# Arabidopsis thaliana EXO70B1 Exocyst complex component EXO70B1

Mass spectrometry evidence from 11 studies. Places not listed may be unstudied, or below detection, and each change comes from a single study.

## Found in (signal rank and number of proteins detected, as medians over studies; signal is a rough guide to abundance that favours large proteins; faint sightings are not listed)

* leaf epidermis | #1900 of 3700 (1 study)
* seed | #3500 of 7800 (1 study)
* root | #3700 of 6600 (5 studies, 1100 to 4100)
* whole plant | #4300 of 8300 (2 studies, 4200 to 4300)

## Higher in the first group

* pNHP1 line vs wild type [leaves of 28-day-old Arabidopsis thaliana plants]: quantified only in pNHP1 (n=3)
* pNHP2 line vs wild type [leaves of 28-day-old Arabidopsis thaliana plants]: quantified only in pNHP2 (n=3)
* nitrogen starvation vs control with nitrogen, in atg5 knockout [Arabidopsis thaliana plants]: quantified only in atg5 N starvation (n=4)

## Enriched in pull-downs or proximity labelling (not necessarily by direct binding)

* YFP-RH3 pull-down vs untransformed control, Pst DC3000 (HopZ1a) inoculated [anti-GFP pull-downs from leaves of adult Arabidopsis thaliana plants inoculated with Pseudomonas syringae pv. tomato DC3000 (HopZ1a)]: quantified only in RH3 HopZ1a (n=3)